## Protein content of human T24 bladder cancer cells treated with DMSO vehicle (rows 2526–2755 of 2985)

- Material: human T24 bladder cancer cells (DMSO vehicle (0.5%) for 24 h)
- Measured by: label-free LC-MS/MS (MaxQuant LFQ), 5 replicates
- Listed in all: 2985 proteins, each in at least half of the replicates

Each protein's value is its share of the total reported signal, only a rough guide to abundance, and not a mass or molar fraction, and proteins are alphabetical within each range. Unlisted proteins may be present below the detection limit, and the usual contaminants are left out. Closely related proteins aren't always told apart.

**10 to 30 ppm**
- Multidrug resistance-associated protein 1 (ABCC1)
- ATP-binding cassette sub-family F member 3 (ABCF3)
- Actin-related protein 10 (ACTR10)
- Delta-aminolevulinic acid dehydratase (ALAD)
- AMP deaminase 2 (AMPD2)
- AP-1 complex subunit gamma-like 2 (AP1G2)
- Arf-GAP with Rho-GAP domain, ANK repeat and PH domain-containing protein 1 (ARAP1)
- Brefeldin A-inhibited guanine nucleotide-exchange protein 2 (ARFGEF2)
- Plasma membrane calcium-transporting ATPase 1 (ATP2B1)
- V-type proton ATPase subunit G 1 (ATP6V1G1)
- V-type proton ATPase subunit H (ATP6V1H)
- BPTF-associated chromatin complex component 1 (BACC1)
- 2-oxoisovalerate dehydrogenase subunit alpha, mitochondrial (BCKDHA)
- Mitochondrial chaperone BCS1 (BCS1L)
- Myc box-dependent-interacting protein 1 (BIN1)
- Nucleosome-remodeling factor subunit BPTF (BPTF)
- Lys-63-specific deubiquitinase BRCC36 (BRCC3)
- Bromodomain-containing protein 3 (BRD3)
- UPF0488 protein C8orf33 (C8orf33)
- Calcium/calmodulin-dependent protein kinase type II subunit gamma (CAMK2G)
- Coiled-coil domain-containing protein 124 (CCDC124)
- Mitochondrial potassium channel (CCDC51)
- Cell division cycle protein 16 homolog (CDC16)
- Serine/threonine-protein kinase MRCK beta (CDC42BPB)
- Cyclin-dependent kinase 7 (CDK7)
- CDKN2A-interacting protein (CDKN2AIP)
- Conserved oligomeric Golgi complex subunit 4 (COG4)
- Collagen alpha-1(XII) chain (COL12A1)
- COP9 signalosome complex subunit 5 (COPS5)
- Coronin-1A (CORO1A)
- Cytokine receptor-like factor 3 (CRLF3)
- RNA polymerase II subunit A C-terminal domain phosphatase (CTDP1)
- NADH-cytochrome b5 reductase 1 (CYB5R1)
- Lipoamide acyltransferase component of branched-chain alpha-keto acid dehydrogenase complex, mitochondrial (DBT)
- Dephospho-CoA kinase domain-containing protein (DCAKD)
- Probable ATP-dependent RNA helicase DDX10 (DDX10)
- Dynein axonemal heavy chain 10 (DNAH10)
- Dedicator of cytokinesis protein 9 (DOCK9)
- Dipeptidyl peptidase 9 (DPP9)
- Dual specificity protein phosphatase 3 (DUSP3)
- Endoplasmic reticulum lectin 1 (ERLEC1)
- Exocyst complex component 2 (EXOC2)
- Protein FAM91A1 (FAM91A1)
- Fanconi anemia group I protein (FANCI)
- Four and a half LIM domains protein 2 (FHL2)
- Mitochondrial fission 1 protein (FIS1)
- FERM domain-containing protein 8 (FRMD8)
- Gamma-aminobutyric acid receptor-associated protein-like 2 (GABARAPL2)
- H/ACA ribonucleoprotein complex subunit 1 (GAR1)
- Alpha-galactosidase A (GLA)
- GPN-loop GTPase 1 (GPN1)
- Gelsolin (GSN)
- General transcription factor IIH subunit 2-like protein (GTF2H2C/GTF2H2)
- GTP-binding protein 10 (GTPBP10)
- Probable E3 ubiquitin-protein ligase HERC4 (HERC4)
- Hydroxymethylglutaryl-CoA lyase, mitochondrial (HMGCL)
- Histone PARylation factor 1 (HPF1)
- Serine protease HTRA2, mitochondrial (HTRA2)
- Integrator complex subunit 11 (INTS11)
- Integrator complex subunit 5 (INTS5)
- Integrin alpha-V (ITGAV)
- Integrin beta-5 (ITGB5)
- Voltage-gated potassium channel subunit beta-2 (KCNAB2)
- Kinesin-like protein KIF2C (KIF2C)
- Endoribonuclease LACTB2 (LACTB2)
- DNA ligase 3 (LIG3)
- Lipoma-preferred partner (LPP)
- Mitogen-activated protein kinase 14 (MAPK14)
- Methionine aminopeptidase 2 (METAP2)
- N(6)-adenosine-methyltransferase catalytic subunit METTL3 (METTL3)
- Alpha-1,3-mannosyl-glycoprotein 2-beta-N-acetylglucosaminyltransferase (MGAT1)
- Mortality factor 4-like protein 1 (MORF4L1)
- Mortality factor 4-like protein 2 (MORF4L2)
- Myelin protein zero-like protein 1 (MPZL1)
- Large ribosomal subunit protein bL32m (MRPL32)
- Small ribosomal subunit protein uS11m (MRPS11)
- Small ribosomal subunit protein mS31 (MRPS31)
- Protein misato homolog 1 (MSTO1)
- NADH-ubiquinone oxidoreductase chain 5 (MT-ND5)
- Microtubule cross-linking factor 1 (MTCL1)
- Unconventional myosin-Ie (MYO1E)
- Nucleus accumbens-associated protein 1 (NACC1)
- NBAS subunit of NRZ tethering complex (NBAS)
- Condensin-2 complex subunit D3 (NCAPD3)
- Nuclear receptor corepressor 2 (NCOR2)
- NADH dehydrogenase [ubiquinone] 1 alpha subcomplex assembly factor 4 (NDUFAF4)
- Adaptin ear-binding coat-associated protein 2 (NECAP2)
- Negative elongation factor E (NELFE)
- Sialidase-1 (NEU1)
- Nuclear factor NF-kappa-B p105 subunit (NFKB1)
- Nipped-B-like protein (NIPBL)
- Nicotinamide N-methyltransferase (NNMT)
- Nucleolar protein 16 (NOP16)
- 5'-nucleotidase domain-containing protein 1 (NT5DC1)
- NudC domain-containing protein 2 (NUDCD2)
- Acyl-coenzyme A diphosphatase NUDT19 (NUDT19)
- Nucleoporin NUP188 (NUP188)
- Oxysterol-binding protein-related protein 11 (OSBPL11/OSBPL10)
- Prolyl 3-hydroxylase 3 (P3H3)
- Phosphofurin acidic cluster sorting protein 1 (PACS1)
- 4'-phosphopantetheine phosphatase (PANK4)
- Propionyl-CoA carboxylase alpha chain, mitochondrial (PCCA)
- Protein pelota homolog (PELO)
- Peroxisomal biogenesis factor 3 (PEX3)
- Phosphatidylinositol 4-kinase alpha (PI4KA)
- Peptidyl-prolyl cis-trans isomerase NIMA-interacting 4 (PIN4)
- Serine/threonine-protein kinase PLK1 (PLK1)
- Peptidyl-prolyl cis-trans isomerase E (PPIE)
- Peptidyl-prolyl cis-trans isomerase-like 4 (PPIL4)
- Serine/threonine-protein phosphatase 2A 56 kDa regulatory subunit epsilon isoform (PPP2R5E)
- Peptidylprolyl isomerase domain and WD repeat-containing protein 1 (PPWD1)
- Lysosomal Pro-X carboxypeptidase (PRCP)
- Serine/threonine-protein kinase PRP4 homolog (PRP4K)
- Pre-mRNA-splicing factor 38A (PRPF38A)
- PSME3-interacting protein (PSME3IP1)
- Prostaglandin F2 receptor negative regulator (PTGFRN)
- Protein tyrosine phosphatase type IVA 2 (PTP4A2/PTP4A1)
- Receptor-type tyrosine-protein phosphatase alpha (PTPRA)
- Pumilio homolog 3 (PUM3)
- Peroxisomal membrane protein 4 (PXMP4)
- Queuosine 5'-phosphate N-glycosylase/hydrolase (QNG1)
- Nicotinate-nucleotide pyrophosphorylase [carboxylating] (QPRT)
- Pre-mRNA-splicing factor RBM22 (RBM22)
- RNA-binding protein 27 (RBM27)
- RNA-binding protein 28 (RBM28)
- RNA-binding protein with multiple splicing (RBPMS)
- Replication factor C subunit 1 (RFC1)
- Regulator of G-protein signaling 10 (RGS10)
- Ribosomal oxygenase 2 (RIOX2)
- Ribonuclease H2 subunit B (RNASEH2B)
- RUN and FYVE domain-containing protein 1 (RUFY1)
- Sodium channel and clathrin linker 1 (SCLT1)
- Protein adenylyltransferase SelO, mitochondrial (SELENOO)
- SWI/SNF-related matrix-associated actin-dependent regulator of chromatin subfamily D member 1 (SMARCD1)
- Sorting nexin-27 (SNX27)
- 28S rRNA (uridine-N(3))-methyltransferase (SPOUT1)
- Serine/arginine repetitive matrix protein 1 (SRRM1)
- Translocon-associated protein subunit gamma (SSR3)
- STING ER exit protein (STEEP1)
- Striatin-4 (STRN4)
- Syntaxin-16 (STX16)
- Syntaxin-2 (STX2)
- SUN domain-containing protein 1 (SUN1)
- Surfeit locus protein 4 (SURF4)
- Transcription initiation factor TFIID subunit 6 (TAF6)
- Transducin beta-like protein 3 (TBL3)
- Cytotoxic granule associated RNA binding protein TIA1 (TIA1)
- Transmembrane emp24 domain-containing protein 5 (TMED5)
- tRNA (guanine(26)-N(2))-dimethyltransferase (TRMT1)
- Translin-associated protein X (TSNAX)
- Alpha-taxilin (TXLNA)
- Ubiquitin-like modifier-activating enzyme 5 (UBA5)
- Ubiquitin/ISG15-conjugating enzyme E2 L6 (UBE2L6)
- UbiA prenyltransferase domain-containing protein 1 (UBIAD1)
- Guanine nucleotide exchange factor VAV2 (VAV2)
- Vacuolar protein sorting-associated protein 16 homolog (VPS16)
- Vacuolar protein sorting-associated protein VTA1 homolog (VTA1)
- Ribosome biogenesis protein WDR12 (WDR12)
- WD repeat-containing protein 26 (WDR26)
- ATPase WRNIP1 (WRNIP1)
- Pre-mRNA-splicing regulator WTAP (WTAP)
- Exportin-5 (XPO5)
- DNA repair protein XRCC4 (XRCC4)
- Protein YIPF6 (YIPF6)
- ATP-dependent zinc metalloprotease YME1L1 (YME1L1)

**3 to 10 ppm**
- Alanine--tRNA ligase, mitochondrial (AARS2)
- ATP-binding cassette sub-family C member 4 (ABCC4)
- Beta-centractin (ACTR1B)
- Agrin (AGRN)
- Alpha-1,3/1,6-mannosyltransferase ALG2 (ALG2)
- Methylthioribulose-1-phosphate dehydratase (APIP)
- Tether containing UBX domain for GLUT4 (ASPSCR1)
- V-type proton ATPase subunit C 1 (ATP6V1C1)
- Brain acid soluble protein 1 (BASP1)
- Ribosome biogenesis protein BMS1 homolog (BMS1)
- Peripheral plasma membrane protein CASK (CASK)
- Membrane cofactor protein (CD46)
- Calcineurin B homologous protein 1 (CHP1)
- Cytoskeleton-associated protein 2 (CKAP2)
- Conserved oligomeric Golgi complex subunit 3 (COG3)
- COP9 signalosome complex subunit 7b (COPS7B)
- Probable ATP-dependent RNA helicase DDX56 (DDX56)
- Protein EFR3 homolog A (EFR3A)
- Eukaryotic translation initiation factor 4E (EIF4E)
- Epsin-1 (EPN1/EPN3)
- Ethanolamine kinase 1 (ETNK1)
- Protein NOXP20 (FAM114A1)
- F-box/LRR-repeat protein 18 (FBXL18)
- Acidic fibroblast growth factor intracellular-binding protein (FIBP)
- Plasma alpha-L-fucosidase (FUCA2)
- Golgi-associated plant pathogenesis-related protein 1 (GLIPR2)
- E3 ubiquitin-protein ligase HECTD1 (HECTD1)
- HLA class I histocompatibility antigen, C alpha chain (HLA-C)
- Integrator complex subunit 13 (INTS13)
- Integrator complex subunit 4 (INTS4)
- Uncharacterized protein KIAA2013 (KIAA2013)
- Endoplasmic reticulum mannosyl-oligosaccharide 1,2-alpha-mannosidase (MAN1B1)
- Methylsterol monooxygenase 1 (MSMO1)
- NADH-ubiquinone oxidoreductase chain 4 (MT-ND4)
- Unconventional myosin-VI (MYO6)
- SH2/SH3 adapter protein NCK1 (NCK1)
- Nuclear transcription factor Y subunit gamma (NFYC)
- Nucleolar protein 11 (NOL11)
- Nucleolar protein 14 (NOP14)
- Cancer-related nucleoside-triphosphatase (NTPCR)
- Ethanolamine-phosphate cytidylyltransferase (PCYT2)
- Patatin-like phospholipase domain-containing protein 6 (PNPLA6)
- Protein O-glucosyltransferase 1 (POGLUT1)
- Liprin-beta-1 (PPFIBP1)
- Protein phosphatase 1B (PPM1B)
- Protein kinase C alpha type (PRKCA)
- Ras-related protein Rab-5B (RAB5B)
- Protein XRP2 (RP2)
- Secretory carrier-associated membrane protein 1 (SCAMP1)
- Metal cation symporter ZIP14 (SLC39A14)
- Signal transducing adapter molecule 1 (STAM)
- Serine/threonine-protein kinase 26 (STK26)
- Serine/threonine-protein kinase TAO1 (TAOK1/TAOK2)
- Deoxyribonuclease TATDN1 (TATDN1)
- Transmembrane 9 superfamily member 1 (TM9SF1)
- Transmembrane protein 223 (TMEM223)
- Transmembrane and ubiquitin-like domain-containing protein 1 (TMUB1)
- 182 kDa tankyrase-1-binding protein (TNKS1BP1)
- Trafficking protein particle complex subunit 5 (TRAPPC5)
- Ubiquitin-protein ligase E3A (UBE3A)
- Ufm1-specific protease 2 (UFSP2)
- Deubiquitinating protein VCPIP1 (VCPIP1)
- Vacuolar protein sorting-associated protein 33A (VPS33A)
- Wings apart-like protein homolog (WAPL)
- WD repeat and FYVE domain-containing protein 1 (WDFY1)